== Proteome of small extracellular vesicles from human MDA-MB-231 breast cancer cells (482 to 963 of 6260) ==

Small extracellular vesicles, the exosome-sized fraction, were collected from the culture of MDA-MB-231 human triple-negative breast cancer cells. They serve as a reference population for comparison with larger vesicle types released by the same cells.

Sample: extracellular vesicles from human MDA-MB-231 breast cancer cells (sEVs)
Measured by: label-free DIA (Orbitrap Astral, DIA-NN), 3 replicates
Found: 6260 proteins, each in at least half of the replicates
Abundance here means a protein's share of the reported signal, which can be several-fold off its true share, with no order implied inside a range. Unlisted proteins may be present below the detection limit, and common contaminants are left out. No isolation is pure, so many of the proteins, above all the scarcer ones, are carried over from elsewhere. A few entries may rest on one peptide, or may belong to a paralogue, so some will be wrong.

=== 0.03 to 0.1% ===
CAPNS1 [P04632]  annotated in: cytoplasm and cell membrane
KPNA2 [P52292]  annotated in: cytoplasm and nucleus
PIP4P2 [Q8N4L2]  annotated in: late endosome membrane and lysosome
RRAS2 [P62070]  annotated in: cell membrane and Golgi

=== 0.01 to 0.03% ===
AARS1 [P49588]  annotated in: cytoplasm and nucleus
ABCA1 [O95477]  annotated in: cell membrane and endosome
ABCD4 [O14678]  annotated in: endoplasmic reticulum and lysosome
ABCE1 [P61221]  annotated in: cytoplasm and mitochondrion
ABCF1 [Q8NE71]  annotated in: cytoplasm and nucleus
ABHD17A [Q96GS6]  annotated in: cell membrane and endosome membrane
ACACA [Q13085]  annotated in: cytoplasm and cytosol
ACO1 [P21399]  annotated in: cytoplasm and cytosol
ACOT7 [O00154]  annotated in: cytoplasm and cytosol
ACSL4 [O60488]  annotated in: mitochondrion and peroxisome
ACTBL2 [Q562R1]  annotated in: cytoplasm and cytoskeleton
ACTL6A [O96019]  annotated in: nucleus
ACTR1A [P61163]  annotated in: cytoplasm and cytoskeleton
ACTR2 [P61160]  annotated in: cytoplasm and cytoskeleton
ACTR3 [P61158]  annotated in: cytoplasm and cytoskeleton
ADAM17 [P78536]  annotated in: cell membrane
ADAMTS15 [Q8TE58]  annotated in: secreted and extracellular space
ADH5 [P11766]  annotated in: cytoplasm
ADSS2 [P30520]  annotated in: cytoplasm and mitochondrion
AFG2A [Q8NB90]  annotated in: cytoplasm and mitochondrion
AHCYL1 [O43865]  annotated in: endoplasmic reticulum and cytoplasm
AIDA [Q96BJ3]
AIMP2 [Q13155]  annotated in: cytoplasm and cytosol
AKR1B1 [P15121]  annotated in: cytoplasm
AKR7A2 [O43488]  annotated in: mitochondrion and Golgi
ALDH3B1 [P43353]  annotated in: cell membrane
ALDH7A1 [P49419]  annotated in: cytoplasm and cytosol
ALDH9A1 [P49189]  annotated in: cytoplasm and cytosol
ANO6 [Q4KMQ2]  annotated in: cell membrane
ANP32B [Q92688]  annotated in: nucleus and cytoplasm
ANTXR2 [P58335]  annotated in: cell membrane and endoplasmic reticulum
ANXA4 [P09525]  annotated in: zymogen granule membrane
ANXA7 [P20073]
AP2A1 [O95782]  annotated in: cell membrane and membrane
AP2B1 [P63010]  annotated in: cell membrane and membrane
AP2S1 [P53680]  annotated in: cell membrane and membrane
AP3B1 [O00203]  annotated in: cytoplasmic vesicle and clathrin-coated vesicle membrane
APH1A [Q96BI3]  annotated in: endoplasmic reticulum and Golgi
APMAP [Q9HDC9]  annotated in: membrane
ARCN1 [P48444]  annotated in: cytoplasm and Golgi
ARHGEF1 [Q92888]  annotated in: cytoplasm and membrane
ARHGEF2 [Q92974]  annotated in: cytoplasm and cytoskeleton
ARL1 [P40616]  annotated in: Golgi and membrane
ARL6IP5 [O75915]  annotated in: endoplasmic reticulum and cell membrane
ARPC4 [P59998]  annotated in: cytoplasm and cytoskeleton
ATAD3B [Q5T9A4]  annotated in: mitochondrion
ATP11A [P98196]  annotated in: cell membrane and early endosome
ATP13A3 [Q9H7F0]  annotated in: recycling endosome membrane and early endosome membrane
ATP2B4 [P23634]  annotated in: cell membrane and cell projection
ATP5F1B [P06576]  annotated in: mitochondrion
ATP6V1A [P38606]  annotated in: cytoplasm and cytosol
ATP6V1B2 [P21281]  annotated in: apical cell membrane and melanosome
BACE2 [Q9Y5Z0]  annotated in: cell membrane and Golgi
BET1L [Q9NYM9]  annotated in: Golgi
BNIP3 [Q12983]  annotated in: mitochondrion
BROX [Q5VW32]  annotated in: nucleus
BST2 [Q10589]  annotated in: Golgi and cell membrane
BZW1 [Q7L1Q6]
CANX [P27824]  annotated in: endoplasmic reticulum and mitochondrion
CAPN2 [P17655]  annotated in: cytoplasm and cell membrane
CAPZA1 [P52907]  annotated in: cytoplasm and cytoskeleton
CAPZB [P47756]  annotated in: cytoplasm and cytoskeleton
CBR1 [P16152]  annotated in: cytoplasm
CCN2 [P29279]  annotated in: secreted and extracellular space
CD2AP [Q9Y5K6]  annotated in: cytoplasm and cytoskeleton
CD320 [Q9NPF0]  annotated in: cell membrane
CD47 [Q08722]  annotated in: cell membrane
CD83 [Q01151]  annotated in: membrane
CD9 [P21926]  annotated in: cell membrane and membrane
CDC23 [Q9UJX2]
CEP55 [Q53EZ4]  annotated in: cytoplasm and cytoskeleton
CERK [Q8TCT0]  annotated in: cytoplasm and cell membrane
CHIC2 [Q9UKJ5]  annotated in: cell membrane and cytoplasmic vesicle
CHMP1A [Q9HD42]  annotated in: cytoplasm and endosome membrane
CLDN12 [P56749]  annotated in: cell junction and tight junction
CLIC4 [Q9Y696]  annotated in: cytoplasm and cytoskeleton
CMTM6 [Q9NX76]  annotated in: cell membrane and early endosome membrane
COL4A2 [P08572]  annotated in: secreted and extracellular space
COL8A1 [P27658]  annotated in: secreted and extracellular space
COLGALT1 [Q8NBJ5]  annotated in: endoplasmic reticulum
COPB1 [P53618]  annotated in: cytoplasm and Golgi
COPB2 [P35606]  annotated in: cytoplasm and cytosol
COPG1 [Q9Y678]  annotated in: cytoplasm and Golgi
COPZ1 [P61923]  annotated in: cytoplasm and Golgi
CPNE1 [Q99829]  annotated in: nucleus and cytoplasm
CPNE3 [O75131]  annotated in: nucleus and cytoplasm
CREBRF [Q8IUR6]  annotated in: nucleus
CRTAP [O75718]  annotated in: secreted and extracellular space
CSNK2A1 [P68400]  annotated in: nucleus
CTPS1 [P17812]  annotated in: cytoplasm and cytosol
CTSF [Q9UBX1]  annotated in: lysosome
CTTN [Q14247]  annotated in: cytoplasm and cytoskeleton
CUL2 [Q13617]  annotated in: nucleus
CUL9 [Q8IWT3]  annotated in: cytoplasm
CXADR [P78310]  annotated in: cell membrane and basolateral cell membrane
CYB5R3 [P00387]  annotated in: endoplasmic reticulum and mitochondrion
CYBRD1 [Q53TN4]  annotated in: cell membrane and apical cell membrane
CYFIP1 [Q7L576]  annotated in: cytoplasm and perinuclear region
CYRIB [Q9NUQ9]  annotated in: membrane and mitochondrion
CYSTM1 [Q9H1C7]  annotated in: membrane
DAG1 [Q14118]  annotated in: secreted and extracellular space
DAGLB [Q8NCG7]  annotated in: cell membrane
DCBLD2 [Q96PD2]  annotated in: membrane
DCTN1 [Q14203]  annotated in: cytoplasm and cytoskeleton
DDX5 [P17844]  annotated in: nucleus and nucleolus
DDX6 [P26196]  annotated in: cytoplasm and p-body
DHX35 [Q9H5Z1]
DIAPH1 [O60610]  annotated in: cell membrane and cell projection
DIP2B [Q9P265]  annotated in: cell projection and dendrite
DLG1 [Q12959]  annotated in: cell membrane and basolateral cell membrane
DNAJA1 [P31689]  annotated in: membrane and cytoplasm
DNM1L [O00429]  annotated in: cytoplasm and cytosol
DNM2 [P50570]  annotated in: cytoplasm and cytoskeleton
DOCK9 [Q9BZ29]  annotated in: endomembrane system
DPYSL2 [Q16555]  annotated in: cytoplasm and cytosol
DSG2 [Q14126]  annotated in: cell membrane and cell junction
EFTUD2 [Q15029]  annotated in: nucleus
EIF2S1 [P05198]  annotated in: cytoplasm and stress granule
EIF2S3 [P41091]  annotated in: cytoplasm and cytosol
EIF3L [Q9Y262]  annotated in: cytoplasm
EIF3M [Q7L2H7]  annotated in: cytoplasm
EIF4E [P06730]  annotated in: cytoplasm and p-body
EIF4G1 [Q04637]  annotated in: cytoplasm and nucleus
EIF4H [Q15056]  annotated in: cytoplasm and perinuclear region
EIF5 [P55010]  annotated in: cytoplasm
EIF5A [P63241]  annotated in: cytoplasm and nucleus
EIF5B [O60841]  annotated in: cytoplasm
EIF6 [P56537]  annotated in: cytoplasm and nucleus
ENPP1 [P22413]  annotated in: cell membrane and basolateral cell membrane
EPHB2 [P29323]  annotated in: cell membrane and cell projection
EPHX1 [P07099]  annotated in: microsome membrane and endoplasmic reticulum
EPS15 [P42566]  annotated in: cytoplasm and cell membrane
ERBIN [Q96RT1]  annotated in: cell junction and hemidesmosome
ETF1 [P62495]  annotated in: cytoplasm
EVA1A [Q9H8M9]  annotated in: endoplasmic reticulum and lysosome
F10 [P00742]  annotated in: secreted
F11R [Q9Y624]  annotated in: cell junction and tight junction
FARP1 [Q9Y4F1]  annotated in: cell membrane and synapse
FDPS [P14324]  annotated in: cytoplasm
FERMT2 [Q96AC1]  annotated in: cytoplasm and cell cortex
FLNC [Q14315]  annotated in: cytoplasm and membrane
FRMD6 [Q96NE9]  annotated in: cytoplasm and cell membrane
GART [P22102]
GCN1 [Q92616]  annotated in: cytoplasm
GDI2 [P50395]  annotated in: cytoplasm and membrane
GET3 [O43681]  annotated in: cytoplasm and endoplasmic reticulum
GFPT1 [Q06210]
GFUS [Q13630]
GLMP [Q8WWB7]  annotated in: lysosome
GMPS [P49915]  annotated in: cytoplasm and cytosol
GNAI3 [P08754]  annotated in: cytoplasm and cell membrane
GNE [Q9Y223]  annotated in: cytoplasm and cytosol
GOSR1 [O95249]  annotated in: Golgi
GPX3 [P22352]  annotated in: secreted
GRK6 [P43250]  annotated in: membrane
GSTM3 [P21266]  annotated in: cytoplasm
GSTP1 [P09211]  annotated in: cytoplasm and mitochondrion
H2BK1 [A0A2R8Y619]  annotated in: chromosome and nucleus
HDGF [P51858]  annotated in: nucleus and cytoplasm
HEG1 [Q9ULI3]  annotated in: cell membrane and cell junction
HGS [O14964]  annotated in: cytoplasm and early endosome membrane
HIC2 [Q96JB3]  annotated in: nucleus
HLA-DPB1 [P04440]  annotated in: cell membrane and endoplasmic reticulum
HLA-DRA [P01903]  annotated in: cell membrane and endoplasmic reticulum
HM13 [Q8TCT9]  annotated in: endoplasmic reticulum and membrane
HMGB1 [P09429]  annotated in: nucleus and chromosome
HNRNPA1 [P09651]  annotated in: nucleus and cytoplasm
HNRNPDL [O14979]  annotated in: nucleus and cytoplasm
HNRNPH1 [P31943]  annotated in: nucleus and nucleoplasm
HNRNPM [P52272]  annotated in: nucleus and nucleolus
HP1BP3 [Q5SSJ5]  annotated in: nucleus and chromosome
HPCAL1 [P37235]  annotated in: membrane
HRH1 [P35367]  annotated in: cell membrane
HSP90AB4P [Q58FF6]  annotated in: cytoplasm
HSPA4 [P34932]  annotated in: cytoplasm
HSPA9 [P38646]  annotated in: mitochondrion and nucleus
HSPE1 [P61604]  annotated in: mitochondrion
HSPH1 [Q92598]  annotated in: cytoplasm
HUWE1 [Q7Z6Z7]  annotated in: cytoplasm and nucleus
IPO5 [O00410]  annotated in: cytoplasm and nucleus
IPO7 [O95373]  annotated in: cytoplasm and nucleus
ITCH [Q96J02]  annotated in: cell membrane and cytoplasm
ITGA1 [P56199]  annotated in: membrane
ITM2C [Q9NQX7]  annotated in: lysosome and cell membrane
ITSN1 [Q15811]  annotated in: endomembrane system and synapse
JUP [P14923]  annotated in: cell junction and adherens junction
KCT2 [Q8NC54]  annotated in: membrane
KHSRP [Q92945]  annotated in: nucleus and cytoplasm
KIDINS220 [Q9ULH0]  annotated in: membrane and late endosome
KIF3A [Q9Y496]  annotated in: cytoplasm and cytoskeleton
KIF5B [P33176]  annotated in: cytoplasm and cytoskeleton
KIRREL1 [Q96J84]  annotated in: cell membrane
L1CAM [P32004]  annotated in: cell membrane and cell projection
LAMTOR3 [Q9UHA4]  annotated in: late endosome membrane
LANCL1 [O43813]  annotated in: cytoplasm and cell membrane
LAPTM4A [Q15012]  annotated in: endomembrane system
LDLR [P01130]  annotated in: cell membrane and membrane
LIMS1 [P48059]  annotated in: cell junction and focal adhesion
LIN7C [Q9NUP9]  annotated in: cell membrane and basolateral cell membrane
LMNA [P02545]  annotated in: nucleus and nucleoplasm
LNPEP [Q9UIQ6]  annotated in: cell membrane and secreted
LOXL4 [Q96JB6]  annotated in: secreted and extracellular space
LRRC59 [Q96AG4]  annotated in: microsome membrane and endoplasmic reticulum
LRRC8A [Q8IWT6]  annotated in: cell membrane and lysosome
LSS [P48449]  annotated in: endoplasmic reticulum
LUM [P51884]  annotated in: secreted and extracellular space
LYN [P07948]  annotated in: cell membrane and nucleus
MACROH2A2 [Q9P0M6]  annotated in: nucleus and chromosome
MAP1LC3B2 [A6NCE7]  annotated in: cytoplasmic vesicle and autophagosome membrane
MAP2K2 [P36507]  annotated in: cytoplasm and membrane
MAP4K4 [O95819]  annotated in: cytoplasm
MAPK14 [Q16539]  annotated in: cytoplasm and nucleus
MAPRE1 [Q15691]  annotated in: cytoplasm and cytoskeleton
MCM5 [P33992]  annotated in: nucleus and chromosome
MDH1 [P40925]  annotated in: cytoplasm and cytosol
MFSD8 [Q8NHS3]  annotated in: endosome membrane and lysosome
MGST2 [Q99735]  annotated in: endoplasmic reticulum and microsome membrane
MITD1 [Q8WV92]  annotated in: late endosome membrane and midbody
MOB1A [Q9H8S9]
MYL12B [O14950]
NAP1L4 [Q99733]  annotated in: nucleus and cytoplasm
NAPA [P54920]  annotated in: cell membrane
NARS1 [O43776]  annotated in: cytoplasm
NCAPD2 [Q15021]  annotated in: nucleus and cytoplasm
NCKAP1 [Q9Y2A7]  annotated in: cell membrane and cell projection
NDFIP2 [Q9NV92]  annotated in: endosome membrane and Golgi
NDRG1 [Q92597]  annotated in: cytoplasm and cytosol
NHERF1 [O14745]  annotated in: cytoplasm and apical cell membrane
NHERF2 [Q15599]  annotated in: endomembrane system and nucleus
NIBAN1 [Q9BZQ8]  annotated in: cytoplasm and membrane
NOG [Q13253]  annotated in: secreted
NOTCH1 [P46531]  annotated in: cell membrane and late endosome membrane
NOTCH2 [Q04721]  annotated in: cell membrane and nucleus
NPEPPS [P55786]  annotated in: cytoplasm and cytosol
NPTN [Q9Y639]  annotated in: cell membrane and postsynaptic density
NSF [P46459]  annotated in: cytoplasm
NUP93 [Q8N1F7]  annotated in: nucleus and nuclear pore complex
NUTF2 [P61970]  annotated in: cytoplasm and cytosol
OCLN [Q16625]  annotated in: cell membrane and cell junction
OSBPL3 [Q9H4L5]  annotated in: endoplasmic reticulum and cytoplasm
OTUB1 [Q96FW1]  annotated in: cytoplasm
OXSR1 [O95747]  annotated in: cytoplasm
P4HB [P07237]  annotated in: endoplasmic reticulum and melanosome
PA2G4 [Q9UQ80]  annotated in: cytoplasm and nucleus
PABPC4 [Q13310]  annotated in: cytoplasm
PACSIN2 [Q9UNF0]  annotated in: cytoplasm and cytoskeleton
PACSIN3 [Q9UKS6]  annotated in: cytoplasm and cell membrane
PAFAH1B2 [P68402]  annotated in: cytoplasm
PAFAH1B3 [Q15102]  annotated in: cytoplasm
PAICS [P22234]
PAPSS2 [O95340]
PARP4 [Q9UKK3]  annotated in: cytoplasm and nucleus
PCK2 [Q16822]  annotated in: mitochondrion
PCNA [P12004]  annotated in: nucleus
PDHA1 [P08559]  annotated in: mitochondrion
PDIA6 [Q15084]  annotated in: endoplasmic reticulum and cell membrane
PEBP1 [P30086]  annotated in: cytoplasm
PGAM1 [P18669]
PGD [P52209]  annotated in: cytoplasm
PGM1 [P36871]  annotated in: cytoplasm
PHKB [Q93100]  annotated in: cell membrane
PI4K2A [Q9BTU6]  annotated in: Golgi and membrane raft
PIP4P1 [Q86T03]  annotated in: late endosome membrane and lysosome
PLAAT2 [Q9NWW9]  annotated in: cytoplasm and membrane
PLAT [P00750]  annotated in: secreted and extracellular space
PLAU [P00749]  annotated in: secreted
PLOD1 [Q02809]  annotated in: rough endoplasmic reticulum membrane
PLPP2 [O43688]  annotated in: membrane and cell membrane
PLS3 [P13797]  annotated in: cytoplasm
PLSCR1 [O15162]  annotated in: cell membrane and nucleus
PLXNA1 [Q9UIW2]  annotated in: cell membrane
POLR2A [P24928]  annotated in: nucleus and cytoplasm
PPA1 [Q15181]  annotated in: cytoplasm
PPAT [Q06203]
PPIB [P23284]  annotated in: virion and endoplasmic reticulum
PPME1 [Q9Y570]
PPP2R1A [P30153]  annotated in: cytoplasm and nucleus
PPP2R2A [P63151]
PPP2R5E [Q16537]  annotated in: cytoplasm
PPP3CA [Q08209]  annotated in: cytoplasm and cell membrane
PPP6C [O00743]  annotated in: mitochondrion and cytoplasm
PRPF8 [Q6P2Q9]  annotated in: nucleus
PRPS2 [P11908]
PSAT1 [Q9Y617]
PSEN1 [P49768]  annotated in: endoplasmic reticulum and Golgi
PSMA5 [P28066]  annotated in: cytoplasm and nucleus
PSMA6 [P60900]  annotated in: cytoplasm and nucleus
PSMA7 [O14818]  annotated in: cytoplasm and nucleus
PSMD12 [O00232]
PSMD5 [Q16401]
PSMD8 [P48556]
PSME1 [Q06323]
PTDSS2 [Q9BVG9]  annotated in: endoplasmic reticulum
PTGES3 [Q15185]  annotated in: cytoplasm
PTK7 [Q13308]  annotated in: membrane and cell junction
PTPRA [P18433]  annotated in: cell membrane and cell junction
PTPRG [P23470]  annotated in: membrane
PTRH2 [Q9Y3E5]  annotated in: mitochondrion
PVR [P15151]  annotated in: cell membrane and secreted
PXDN [Q92626]  annotated in: secreted and extracellular space
QARS1 [P47897]  annotated in: cytoplasm and cytosol
RAB13 [P51153]  annotated in: cell membrane and cytoplasmic vesicle membrane
RAB18 [Q9NP72]  annotated in: endoplasmic reticulum and Golgi
RAB21 [Q9UL25]  annotated in: endoplasmic reticulum and Golgi
RAB22A [Q9UL26]  annotated in: endosome membrane and cell membrane
RAB23 [Q9ULC3]  annotated in: cell membrane and cytoplasm
RAB27A [P51159]  annotated in: membrane and melanosome
RAB2A [P61019]  annotated in: endoplasmic reticulum and melanosome
RAB32 [Q13637]  annotated in: mitochondrion and cytoplasmic vesicle
RAB34 [Q9BZG1]  annotated in: cytoplasm and Golgi
RAB3GAP1 [Q15042]  annotated in: cytoplasm and endoplasmic reticulum
RAB5B [P61020]  annotated in: cell membrane and early endosome membrane
RAB6A [P20340]  annotated in: Golgi and cytoplasmic vesicle
RAB8A [P61006]  annotated in: cell membrane and Golgi
RAB8B [Q92930]  annotated in: cell membrane and cytoplasmic vesicle
RABGGTA [Q92696]
RALA [P11233]  annotated in: cell membrane and cleavage furrow
RAP1B [P61224]  annotated in: cell membrane and cytoplasm
RBBP7 [Q16576]  annotated in: nucleus
RCC2 [Q9P258]  annotated in: nucleus and nucleolus
RDX [P35241]  annotated in: cell membrane and cytoplasm
RFTN1 [Q14699]  annotated in: cell membrane and cytoplasm
RHOC [P08134]  annotated in: cell membrane and cleavage furrow
RNF167 [Q9H6Y7]  annotated in: lysosome and endosome membrane
RNF20 [Q5VTR2]  annotated in: nucleus
RNH1 [P13489]  annotated in: cytoplasm and nucleus
RNPEP [Q9H4A4]  annotated in: secreted
ROR1 [Q01973]  annotated in: membrane and cell projection
RPA1 [P27694]  annotated in: nucleus and pml body
RPL10 [P27635]  annotated in: cytoplasm
RPL11 [P62913]  annotated in: nucleus and nucleolus
RPL13A [P40429]  annotated in: cytoplasm
RPL17 [P18621]  annotated in: cytoplasm
RPL23 [P62829]  annotated in: cytoplasm
RPLP2 [P05387]
RPS11 [P62280]  annotated in: cytoplasm and nucleus
RPS13 [P62277]  annotated in: cytoplasm and nucleus
RPS14 [P62263]  annotated in: cytoplasm and nucleus
RPS15A [P62244]  annotated in: cytoplasm and nucleus
RPS20 [P60866]  annotated in: cytoplasm
RPS5 [P46782]  annotated in: cytoplasm and nucleus
RTCB [Q9Y3I0]  annotated in: nucleus and cytoplasm
RTN4 [Q9NQC3]  annotated in: endoplasmic reticulum and cell membrane
S100A11 [P31949]  annotated in: cytoplasm and nucleus
S100A13 [Q99584]  annotated in: cytoplasm and secreted
SBDS [Q9Y3A5]  annotated in: cytoplasm and nucleus
SCAMP4 [Q969E2]  annotated in: membrane
SCARB1 [Q8WTV0]  annotated in: cell membrane and membrane
SDCBP2 [Q9H190]  annotated in: cytoplasm and nucleus
SEC22B [O75396]  annotated in: endoplasmic reticulum and Golgi
SEC23IP [Q9Y6Y8]  annotated in: cytoplasmic vesicle and copii-coated vesicle membrane
SEC24C [P53992]  annotated in: cytoplasmic vesicle and copii-coated vesicle membrane
SEC31A [O94979]  annotated in: cytoplasm and cytoplasmic vesicle
SEPTIN2 [Q15019]  annotated in: cytoplasm and cytoskeleton
SEPTIN7 [Q16181]  annotated in: cytoplasm and chromosome
SEPTIN9 [Q9UHD8]  annotated in: cytoplasm and cytoskeleton
SERINC3 [Q13530]  annotated in: cell membrane and Golgi
SERPINF1 [P36955]  annotated in: secreted and melanosome
SET [Q01105]  annotated in: cytoplasm and cytosol
SF3B1 [O75533]  annotated in: nucleus
SF3B2 [Q13435]  annotated in: nucleus
SFPQ [P23246]  annotated in: nucleus and cytoplasm
SH3GL1 [Q99961]  annotated in: cytoplasm and early endosome membrane
SLC12A2 [P55011]  annotated in: basolateral cell membrane
SLC1A4 [P43007]  annotated in: membrane and melanosome
SLC25A20 [O43772]  annotated in: mitochondrion
SLC2A6 [Q9UGQ3]  annotated in: lysosome
SLC30A1 [Q9Y6M5]  annotated in: cell membrane and basolateral cell membrane
SLC37A2 [Q8TED4]  annotated in: endoplasmic reticulum
SLC38A2 [Q96QD8]  annotated in: cell membrane
SLC39A10 [Q9ULF5]  annotated in: cell membrane and apical cell membrane
SLC39A14 [Q15043]  annotated in: cell membrane and apical cell membrane
SLC49A4 [Q96SL1]  annotated in: lysosome
SLC5A6 [Q9Y289]  annotated in: cell membrane and apical cell membrane
SMC1A [Q14683]  annotated in: nucleus and chromosome
SMC4 [Q9NTJ3]  annotated in: nucleus and cytoplasm
SMG1 [Q96Q15]  annotated in: nucleus and cytoplasm
SNAP23 [O00161]  annotated in: cell membrane and synapse
SND1 [Q7KZF4]  annotated in: cytoplasm and nucleus
SNRPD2 [P62316]  annotated in: cytoplasm and cytosol
SNRPD3 [P62318]  annotated in: cytoplasm and cytosol
SNX12 [Q9UMY4]  annotated in: membrane
SNX2 [O60749]  annotated in: early endosome membrane and cell projection
SNX3 [O60493]  annotated in: early endosome and cytoplasmic vesicle
SPP2 [Q13103]  annotated in: secreted
SPPL2B [Q8TCT7]  annotated in: cell membrane and Golgi
SPRY2 [O43597]  annotated in: cytoplasm and cytoskeleton
SPTAN1 [Q13813]  annotated in: cytoplasm and cytoskeleton
SPTBN1 [Q01082]  annotated in: cytoplasm and cytoskeleton
SPTLC1 [O15269]  annotated in: endoplasmic reticulum
SRGN [P10124]  annotated in: cytoplasmic granule and cytolytic granule
SRP68 [Q9UHB9]  annotated in: cytoplasm and nucleus
SRSF2 [Q01130]  annotated in: nucleus and nucleoplasm
SRSF6 [Q13247]  annotated in: nucleus
SSBP1 [Q04837]  annotated in: mitochondrion
SSR1 [P43307]  annotated in: endoplasmic reticulum
ST13 [P50502]  annotated in: cytoplasm
STAT1 [P42224]  annotated in: cytoplasm and nucleus
STK10 [O94804]  annotated in: cell membrane
STMN1 [P16949]  annotated in: cytoplasm and cytoskeleton
STRAP [Q9Y3F4]  annotated in: cytoplasm and nucleus
STX12 [Q86Y82]  annotated in: endosome membrane and Golgi
STX6 [O43752]  annotated in: Golgi and recycling endosome membrane
STX8 [Q9UNK0]  annotated in: membrane
STXBP1 [P61764]  annotated in: cytoplasm and cytosol
STXBP2 [Q15833]
STXBP3 [O00186]  annotated in: cytoplasm and cytosol
SUPT16H [Q9Y5B9]  annotated in: nucleus and chromosome
SYNCRIP [O60506]  annotated in: cytoplasm and microsome
SYS1 [Q8N2H4]  annotated in: Golgi
TALDO1 [P37837]  annotated in: nucleus and cytoplasm
TARS1 [P26639]  annotated in: cytoplasm
TBCD [Q9BTW9]  annotated in: cell junction and tight junction
TGFBI [Q15582]  annotated in: secreted and extracellular space
TGFBR2 [P37173]  annotated in: cell membrane and membrane raft
TM9SF2 [Q99805]  annotated in: endosome membrane and Golgi
TM9SF3 [Q9HD45]  annotated in: membrane
TM9SF4 [Q92544]  annotated in: membrane and Golgi
TMED10 [P49755]  annotated in: endoplasmic reticulum and Golgi
TMEM104 [Q8NE00]  annotated in: membrane
TMEM106B [Q9NUM4]  annotated in: late endosome membrane and lysosome
TMEM165 [Q9HC07]  annotated in: Golgi
TMEM179B [Q7Z7N9]  annotated in: membrane
TMEM192 [Q8IY95]  annotated in: lysosome and late endosome
TMEM59 [Q9BXS4]  annotated in: late endosome membrane and lysosome
TMEM70 [Q9BUB7]  annotated in: mitochondrion
TMEM87A [Q8NBN3]  annotated in: cell membrane and Golgi
TMEM92 [Q6UXU6]  annotated in: membrane
TMPO [P42166]  annotated in: nucleus and chromosome
TNFRSF10A [O00220]  annotated in: cell membrane and membrane raft
TOLLIP [Q9H0E2]  annotated in: cytoplasm and endosome
TOM1L1 [O75674]  annotated in: Golgi and endosome membrane
TOP2A [P11388]  annotated in: cytoplasm and nucleus
TRIM16 [O95361]  annotated in: cytoplasm
TRIM25 [Q14258]  annotated in: cytoplasm and stress granule
TSKU [Q8WUA8]  annotated in: secreted
TSPAN9 [O75954]  annotated in: membrane
TSR1 [Q2NL82]  annotated in: nucleus and nucleolus
TTLL12 [Q14166]  annotated in: cytoplasm and midbody
TUBB2A [Q13885]  annotated in: cytoplasm and cytoskeleton
TUBGCP3 [Q96CW5]  annotated in: cytoplasm and cytoskeleton
TUFM [P49411]  annotated in: mitochondrion
TXN [P10599]  annotated in: nucleus and cytoplasm
TXNRD1 [Q16881]  annotated in: cytoplasm and nucleus
U2AF1 [Q01081]  annotated in: nucleus
U2AF2 [P26368]  annotated in: nucleus
UAP1 [Q16222]  annotated in: cytoplasm and cytosol
UBA6 [A0AVT1]
UBAC2 [Q8NBM4]  annotated in: endoplasmic reticulum
UBE2M [P61081]
UBE2N [P61088]  annotated in: nucleus and cytoplasm
UBE4A [Q14139]  annotated in: cytoplasm
UBTD1 [Q9HAC8]
UPF1 [Q92900]  annotated in: cytoplasm and p-body
USO1 [O60763]  annotated in: cytoplasm and cytosol
USP14 [P54578]  annotated in: cytoplasm and cell membrane
USP9X [Q93008]  annotated in: cytoplasm and cytosol
UXS1 [Q8NBZ7]  annotated in: Golgi
VAMP7 [P51809]  annotated in: cytoplasmic vesicle and secretory vesicle membrane
VAMP8 [Q9BV40]  annotated in: lysosome and early endosome membrane
VANGL1 [Q8TAA9]  annotated in: cell membrane
VAT1 [Q99536]  annotated in: cytoplasm and mitochondrion
VCL [P18206]  annotated in: cell membrane and cell junction
VPS13C [Q709C8]  annotated in: mitochondrion and lipid droplet
VPS26A [O75436]  annotated in: cytoplasm and endosome membrane
VPS28 [Q9UK41]  annotated in: cell membrane and late endosome membrane
VPS35 [Q96QK1]  annotated in: cytoplasm and membrane
VTA1 [Q9NP79]  annotated in: cytoplasm and endosome membrane
WBP2 [Q969T9]  annotated in: cytoplasm and nucleus
XRCC5 [P13010]  annotated in: nucleus and nucleolus
YARS1 [P54577]  annotated in: cytoplasm and nucleus
YBX1 [P67809]  annotated in: cytoplasm and nucleus
YBX3 [P16989]  annotated in: cytoplasm and nucleus
YES1 [P07947]  annotated in: cell membrane and cytoplasm
YIPF4 [Q9BSR8]  annotated in: Golgi
YWHAG [P61981]  annotated in: cytoplasm and cytosol
YWHAH [Q04917]
ZDHHC13 [Q8IUH4]  annotated in: Golgi and cytoplasmic vesicle membrane